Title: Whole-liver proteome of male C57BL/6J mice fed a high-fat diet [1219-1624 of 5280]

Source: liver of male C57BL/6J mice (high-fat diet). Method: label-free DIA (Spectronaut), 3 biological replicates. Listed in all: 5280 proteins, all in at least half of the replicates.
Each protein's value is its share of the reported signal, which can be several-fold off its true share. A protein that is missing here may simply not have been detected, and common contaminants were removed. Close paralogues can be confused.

Rank	Gene	Abundance (ppm)	Found in
1219	Eprs1	110	3/3
1220	Tuba1a	110	3/3
1221	Elavl1	110	3/3
1222	Coro1b	110	3/3
1223	Mov10	110	3/3
1224	Rabggta	110	3/3
1225	Tgtp2/Tgtp1	110	3/3
1226	Enpep	110	3/3
1227	Mtx2	110	3/3
1228	Rasip1	110	3/3
1229	Uros	110	3/3
1230	Syvn1	110	3/3
1231	Ndufa13	110	3/3
1232	Ipo5	110	3/3
1233	Pip4k2c	110	3/3
1234	Ankfy1	110	3/3
1235	Mettl7a1	110	3/3
1236	Dhtkd1	110	3/3
1237	ENSMUSG00000116563	110	3/3
1238	Lama4	110	3/3
1239	Nup85	110	3/3
1240	Erp44	110	3/3
1241	Plin3	110	3/3
1242	Hp	110	3/3
1243	Hsd17b7	110	3/3
1244	Lyplal1	110	3/3
1245	Adss2	110	3/3
1246	Ppid	110	3/3
1247	Selenoi	110	3/3
1248	Hnrnpd	110	3/3
1249	Znrf2	110	3/3
1250	Sh3bgrl3	110	3/3
1251	Ctnnb1	110	3/3
1252	Slc2a2	110	3/3
1253	Dusp23	110	3/3
1254	Nln	110	3/3
1255	Srrm2	110	3/3
1256	Pdha1	110	3/3
1257	Dnajc13	110	3/3
1258	Atp6v1e1	110	3/3
1259	Actr3	110	3/3
1260	Elovl2	110	3/3
1261	Oasl1	110	3/3
1262	Hdhd5	110	3/3
1263	Clmn	110	3/3
1264	Ndufb2	110	3/3
1265	Sf3b2	110	3/3
1266	Prkcsh	110	3/3
1267	Tmem30a	110	3/3
1268	Kynu	110	3/3
1269	Agxt	110	3/3
1270	Mrc1	110	3/3
1271	Pigr	110	3/3
1272	Akr1b1	110	3/3
1273	Cdk5	110	3/3
1274	Vps36	110	3/3
1275	Ipo4	110	3/3
1276	Pcbd1	110	3/3
1277	Slc25a42	110	3/3
1278	Smpd2	110	3/3
1279	Atp6v1a	110	3/3
1280	Sri	110	3/3
1281	Sgpl1	110	3/3
1282	Rps14	110	3/3
1283	Msrb2	110	3/3
1284	Ppp4r3a	100	3/3
1285	Cul2	100	3/3
1286	Ube2r2	100	3/3
1287	Gpr155	100	3/3
1288	Kgd4	100	3/3
1289	Iyd	100	3/3
1290	Rpl6	100	3/3
1291	Gpt2	100	3/3
1292	Ncl	100	3/3
1293	Acsf3	100	3/3
1294	Capza1	100	3/3
1295	Ddb1	100	3/3
1296	Tmx4	100	3/3
1297	Elovl6	100	3/3
1298	Dhx15	100	3/3
1299	Usp4	100	3/3
1300	Cdc42bpb	100	3/3
1301	Pgp	100	3/3
1302	Ghitm	100	3/3
1303	Coq8a	100	3/3
1304	Mrpl16	100	3/3
1305	Ywhaq	100	3/3
1306	Agmat	100	3/3
1307	Serpina3n	100	3/3
1308	Mrpl1	100	3/3
1309	Trabd	100	3/3
1310	Psmg1	100	3/3
1311	Gm5431	100	3/3
1312	Eloc	100	3/3
1313	Gart	100	3/3
1314	Iigp1	100	3/3
1315	Icam1	100	2/3
1316	Ranbp1	100	3/3
1317	Sh3bgrl	100	3/3
1318	Ranbp3	100	3/3
1319	Gss	100	3/3
1320	Cpne1	100	3/3
1321	Eif3i	100	3/3
1322	Adap2	100	3/3
1323	Coq3	100	3/3
1324	Nqo1	100	3/3
1325	Timm44	100	3/3
1326	Get4	100	3/3
1327	Lgals1	100	3/3
1328	Gnb1	100	3/3
1329	Hykk	100	3/3
1330	Naxd	100	3/3
1331	Agpat2	100	3/3
1332	Atp6v0a1	100	3/3
1333	Grpel1	99	3/3
1334	Mbl2	99	3/3
1335	Rpl5	99	3/3
1336	Ufl1	99	3/3
1337	Parp12	99	3/3
1338	Ilk	99	3/3
1339	Slc26a1	99	3/3
1340	Ints5	99	3/3
1341	Sec24c	99	3/3
1342	Tor1b	98	3/3
1343	Rps12	98	3/3
1344	Psmd5	98	3/3
1345	Rabgap1	98	3/3
1346	Pmvk	98	2/3
1347	Pnpo	98	3/3
1348	Htatsf1	98	3/3
1349	Mospd2	98	3/3
1350	Sult1b1	98	3/3
1351	Nags	97	3/3
1352	Tstd3	97	3/3
1353	Mtnd4	97	3/3
1354	Vnn1	97	3/3
1355	Keg1	97	3/3
1356	Xpo7	97	3/3
1357	Tial1	97	3/3
1358	Pigs	97	3/3
1359	Rhot1	97	3/3
1360	Scrn3	97	3/3
1361	Cnot9	96	3/3
1362	Fabp7	96	3/3
1363	Serpina1d	96	3/3
1364	Crkl	96	3/3
1365	Cenpv	96	3/3
1366	Iba57	96	3/3
1367	Pgap1	96	3/3
1368	Arl3	96	3/3
1369	Sdad1	96	3/3
1370	Snx3	95	3/3
1371	Pak2	95	3/3
1372	Nudt19	95	3/3
1373	Apeh	95	3/3
1374	Sf3b3	95	3/3
1375	Abcb8	95	3/3
1376	Akr1d1	95	3/3
1377	Ugt2a1	95	2/3
1378	Eepd1	95	3/3
1379	mt-Nd2	95	3/3
1380	Rpl27	94	3/3
1381	Ltn1	94	3/3
1382	Dhrs3	94	3/3
1383	Pex6	94	3/3
1384	Kras	94	3/3
1385	Rpl17	94	3/3
1386	Gamt	94	3/3
1387	Gstm6	93	3/3
1388	Gimd1	93	3/3
1389	Pccb	93	3/3
1390	Psmb4	93	3/3
1391	Diaph1	93	3/3
1392	Rigi	93	3/3
1393	Washc5	93	3/3
1394	Ints3	93	3/3
1395	Hnrnpa0	93	3/3
1396	Rars2	93	3/3
1397	Brcc3	93	3/3
1398	Ndufb3	93	3/3
1399	Acyp1	93	3/3
1400	Ap3s1	93	3/3
1401	Tbcc	93	2/3
1402	Pabpn1	92	3/3
1403	Cmtr1	92	3/3
1404	Gars1	92	3/3
1405	Lrba	92	3/3
1406	Nfs1	92	3/3
1407	Tbrg4	92	3/3
1408	Hars1	92	3/3
1409	Agfg2	92	3/3
1410	Clic4	92	3/3
1411	Hnrnpr	92	3/3
1412	Adi1	92	3/3
1413	Cert1	91	3/3
1414	Rab14	91	3/3
1415	Epb41	91	3/3
1416	Fam98a	91	3/3
1417	Clptm1	91	3/3
1418	Ankhd1	91	3/3
1419	Stt3a	91	3/3
1420	Hnrnpf	91	3/3
1421	Pgm2l1	91	3/3
1422	Ehd4	91	3/3
1423	Hexa	91	3/3
1424	C4b	90	3/3
1425	Ghdc	90	3/3
1426	Znf598	90	3/3
1427	Slc25a15	90	3/3
1428	Eif3g	90	3/3
1429	Mpst	90	3/3
1430	Tap2	90	3/3
1431	Ssr4	90	3/3
1432	Acot8	90	3/3
1433	Lnpep	90	3/3
1434	Uap1l1	89	3/3
1435	Psmd11	89	3/3
1436	Ints1	89	3/3
1437	Col6a1	89	3/3
1438	Pank4	89	3/3
1439	Pam16	89	3/3
1440	Tpm3-rs7	89	3/3
1441	Apoe	89	3/3
1442	Rdh19	89	3/3
1443	Ambp	89	3/3
1444	Rbm39	89	3/3
1445	Chm	89	3/3
1446	Pfkm	88	3/3
1447	Msmo1	88	3/3
1448	Znfx1	88	3/3
1449	Scarb1	88	3/3
1450	Stt3b	88	3/3
1451	Birc6	88	3/3
1452	Plxnb2	88	3/3
1453	Irgm1	88	3/3
1454	Gbp2	88	3/3
1455	Apoc1	88	2/3
1456	Rps21	88	3/3
1457	Mmab	87	3/3
1458	Tbl2	87	3/3
1459	Mia2	87	3/3
1460	Mcee	87	3/3
1461	Cops2	87	3/3
1462	Cdc42	87	3/3
1463	Hsd3b7	87	3/3
1464	Naglu	87	3/3
1465	Usp19	87	3/3
1466	Atp6v0d1	87	3/3
1467	Faah	86	3/3
1468	G3bp1	86	3/3
1469	Bcap31	86	3/3
1470	Ppt2	86	3/3
1471	Arpc4	86	3/3
1472	Ints7	86	3/3
1473	Abca7	86	3/3
1474	Sar1a	85	3/3
1475	Dcaf1	85	3/3
1476	Aldh16a1	85	3/3
1477	Dlat	85	3/3
1478	Clpx	85	3/3
1479	Pqbp1	85	3/3
1480	Sod3	85	3/3
1481	Hdhd2	85	3/3
1482	Usp30	85	3/3
1483	Psmc6	85	3/3
1484	Grb7	85	3/3
1485	Ccar2	85	3/3
1486	Polr2b	85	3/3
1487	Tdrd7	85	3/3
1488	Deptor	85	3/3
1489	Ndufa2	84	3/3
1490	Phpt1	84	3/3
1491	Man2b1	84	3/3
1492	Myl6	84	3/3
1493	Galk1	84	3/3
1494	Acaca	84	3/3
1495	Znf865	84	3/3
1496	Aadat	84	3/3
1497	Pxk	84	3/3
1498	Col4a1	84	3/3
1499	Ndufa7	84	3/3
1500	Nans	84	3/3
1501	Acy3	84	3/3
1502	Ptgr3	84	3/3
1503	Xpo1	84	3/3
1504	Ikbkb	83	3/3
1505	Eif3l	83	3/3
1506	Sepsecs	83	3/3
1507	Plbd1	83	3/3
1508	H1-5	82	3/3
1509	Skic8	82	3/3
1510	Slc30a7	82	3/3
1511	Pnpla8	82	3/3
1512	Nt5c	82	3/3
1513	Mccc2	82	3/3
1514	Nudt21	82	3/3
1515	Septin7	82	3/3
1516	Fam136a	82	3/3
1517	Mccc1	82	3/3
1518	Bcar1	82	3/3
1519	Uba1	82	3/3
1520	Tm9sf3	82	3/3
1521	Ftl1	82	3/3
1522	Cradd	82	3/3
1523	Sfxn2	82	3/3
1524	Casp6	82	3/3
1525	Tefm	82	3/3
1526	Irf3	81	3/3
1527	G6pdx	81	3/3
1528	Nrbp1	81	3/3
1529	Commd3	81	3/3
1530	Riox1	81	2/3
1531	Ganc	81	3/3
1532	Mydgf	81	3/3
1533	Slc25a16	81	3/3
1534	Sec16a	81	3/3
1535	Gsdme	81	3/3
1536	Apoa2	81	3/3
1537	Tsnax	81	3/3
1538	Iah1	81	3/3
1539	Pitrm1	80	3/3
1540	Btf3l4	80	3/3
1541	Retreg2	80	3/3
1542	Psmd3	80	3/3
1543	Dap	80	3/3
1544	Kdm1a	80	3/3
1545	Atad1	80	3/3
1546	Cmpk2	80	3/3
1547	Ncln	80	3/3
1548	Banf1	80	3/3
1549	Glrx3	80	3/3
1550	Lamp1	80	3/3
1551	Vapa	80	3/3
1552	Ighg2c	79	3/3
1553	Mbnl1	79	3/3
1554	Bmp2k	79	3/3
1555	Ifit1	79	3/3
1556	Gdi1	79	3/3
1557	Acss3	79	3/3
1558	Ifi204	79	3/3
1559	Chac2	79	3/3
1560	Agmo	79	3/3
1561	Acad10	79	3/3
1562	Gale	79	3/3
1563	Nsun2	79	3/3
1564	Msn	79	3/3
1565	Lpcat3	79	3/3
1566	Lonp1	78	3/3
1567	Acadsb	78	3/3
1568	Fkbp8	78	3/3
1569	Fam98c	78	3/3
1570	Fcsk	78	3/3
1571	Ddx21	78	3/3
1572	Uba5	78	3/3
1573	Sh3bgrl2	78	3/3
1574	Ddx5	78	3/3
1575	Dhrs7b	78	3/3
1576	Snrpd3	78	3/3
1577	Dhrs11	78	3/3
1578	Slc35b1	77	3/3
1579	Csnk2b	77	3/3
1580	Ndufa11	77	3/3
1581	Hectd1	77	3/3
1582	Myo1b	77	3/3
1583	Hnrnpa1	77	3/3
1584	Ist1	77	3/3
1585	Pxmp4	77	3/3
1586	Araf	77	3/3
1587	Nsf	77	3/3
1588	Pls3	77	3/3
1589	Tmem214	77	3/3
1590	Sptbn2	76	3/3
1591	Cct7	76	3/3
1592	Parp9	76	3/3
1593	Ugt3a1	76	3/3
1594	Arrb2	76	3/3
1595	Rheb	76	3/3
1596	Naga	76	3/3
1597	Septin10	76	3/3
1598	Alkbh6	76	3/3
1599	Rhod	76	3/3
1600	Septin9	76	3/3
1601	Pds5b	76	3/3
1602	Dad1	76	3/3
1603	Rab32	76	3/3
1604	Calm1/Calm2/Calm3	76	3/3
1605	Hsph1	76	3/3
1606	Fn3k	76	3/3
1607	Tlr3	76	3/3
1608	Dnajb4	76	3/3
1609	Nceh1	76	3/3
1610	Galt	75	3/3
1611	Sel1l	75	3/3
1612	Pabpc4	75	3/3
1613	Fads1	75	3/3
1614	Uso1	75	3/3
1615	Afg1l	75	3/3
1616	Mup17	75	3/3
1617	Afg3l2	75	3/3
1618	Syncrip	75	3/3
1619	Ugt3a2	75	3/3
1620	Nat8	75	3/3
1621	Ubr2	75	3/3
1622	Htatip2	75	3/3
1623	Itpr2	75	3/3
1624	Mcat	75	3/3